**FAM174A, Membrane protein FAM174A, Homo sapiens**

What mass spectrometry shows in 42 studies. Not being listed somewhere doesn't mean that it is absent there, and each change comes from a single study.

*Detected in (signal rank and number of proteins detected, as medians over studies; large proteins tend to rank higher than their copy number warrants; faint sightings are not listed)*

• urine; rank 260 of 1900 (4 studies, 150 to 670)
• cerebrospinal fluid; rank 420 of 1300 (4 studies, 190 to 660)
• stratum corneum; rank 1400 of 3500 (1 study)
• sperm; rank 1700 of 5000 (3 studies, 1300 to 3000)
• pancreatic islets; rank 2500 of 6900 (1 study)
• bone marrow plasma cells; rank 2400 of 3900 (1 study)
• iPSC-derived dopaminergic neurons; rank 3800 of 8800 (1 study)
• TT cells; rank 3700 of 8100 (1 study)
• bile duct; rank 2900 of 4600 (1 study)
• exocrine pancreas; rank 3600 of 6700 (1 study)
• MCF7 cells; rank 4300 of 7800 (1 study)
• valve interstitial cells; rank 4400 of 7600 (1 study)
• HCT116 cells; rank 4400 of 7400 (1 study)
• HEK293 cells; rank 5000 of 7800 (2 studies, 4900 to 5000)
• mammary xenograft tumor (Homo sapiens with Mus musculus); rank 5200 of 8100 (1 study)
• prostate cancer organoids; rank 4900 of 7100 (1 study)
• prostate cancer cells; rank 5900 of 9600 (1 study)
• Merkel cell carcinoma xenograft tumor (Homo sapiens with Mus musculus); rank 6500 of 11000 (1 study)

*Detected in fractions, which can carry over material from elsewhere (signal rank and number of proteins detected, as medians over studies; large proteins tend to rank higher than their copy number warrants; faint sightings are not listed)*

• ARPE-19 cells, late endosomes; rank 400 of 2400 (1 study)

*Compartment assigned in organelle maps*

• golgi apparatus; SGBS adipocytes
• mitochondrion (UniProt gives membrane); iNeurons

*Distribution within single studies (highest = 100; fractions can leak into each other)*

• prostate cancer cell lines 100, upper aerodigestive tract cancer cell lines 76, lung cancer cell lines 65, central nervous system cancer cell lines 63, down to soft tissue cancer cell lines 27
• TT cells 100, COR-L24 cells 20, SU.86.86 cells 1

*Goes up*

• gefitinib (48 h) vs untreated, both with control siRNA [human A431 epidermoid carcinoma cells]: 1.3x (n=3)
• narciclasine (24 h) vs DMSO [human HMC3 microglial cells]: 1.9x (n=3)
• Torin2 (24 h) vs DMSO [human HMC3 microglial cells]: 3.1x (n=3)
• DMAG-17 (3 days) vs untreated [proliferative early-passage human IMR90 lung fibroblasts]: 1.7x (n=3)
• day 1 vs day 0 of neuronal differentiation [H9 human embryonic stem cells differentiating into induced neurons by NGN2 induction]: 1.9x (n=2)
• day 2 vs day 0 of neuronal differentiation [H9 human embryonic stem cells differentiating into induced neurons by NGN2 induction]: 2.1x (n=2)
• day 4 vs day 0 of neuronal differentiation [H9 human embryonic stem cells differentiating into induced neurons by NGN2 induction]: 2x (n=2)
• day 6 vs day 0 of neuronal differentiation [H9 human embryonic stem cells differentiating into induced neurons by NGN2 induction]: 2.2x (n=2); this study has 3 more such comparisons
• day 7 of neuronal induction vs undifferentiated iPSCs [human iPSC-derived cells carrying doxycycline-inducible NGN2, cultured feeder-free]: 4.8x (n=3)
• day 14 of neuronal induction vs undifferentiated iPSCs [human iPSC-derived cells carrying doxycycline-inducible NGN2, cultured feeder-free]: 4.5x (n=3)
• day 17 of differentiation vs day 0 [human induced pluripotent stem cells differentiated into keratinocytes in culture]: quantified only in Day 17 (n=5)
• 10 nM R1881 vs ethanol vehicle [human LNCaP cells grown in charcoal-stripped serum medium]: 1.5x (n=3)
• palbociclib (7 days) vs DMSO, in serum-containing medium [human MDA-MB-231 breast cancer cells]: 1.7x (n=2)
• palbociclib (7 days) vs DMSO, serum-free medium for the last 24 h [human MDA-MB-231 breast cancer cells]: 1.4x (n=3)
• 10 µM TBBPA vs DMSO (8 days) [in vitro differentiated human SGBS adipocytes]: 1.6x (n=4)
• 10 µM TCBPA vs DMSO (8 days) [in vitro differentiated human SGBS adipocytes]: 1.6x (n=4)
• temozolomide for 6 days vs untreated [human U251 glioblastoma cells under continuous temozolomide treatment]: 5.7x (n=5)
• temozolomide for 10 days vs untreated [human U251 glioblastoma cells under continuous temozolomide treatment]: 4.5x (n=5)

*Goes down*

• iPSC 201B7 vs parental dermal fibroblasts [human induced pluripotent stem cells 201B7 vs human dermal fibroblasts HDF1388 in culture]: quantified only in Fibroblasts (n=3)
• signet ring carcinoma cells vs non-cancerous epithelial cells [laser-microdissected cells from formalin-fixed prostate tissue of a patient with signet ring cell carcinoma]: 2.4x (n=3)
• CKD stage 5 vs CKD stage 1 [urine of adult people]: 3.7x (n=9)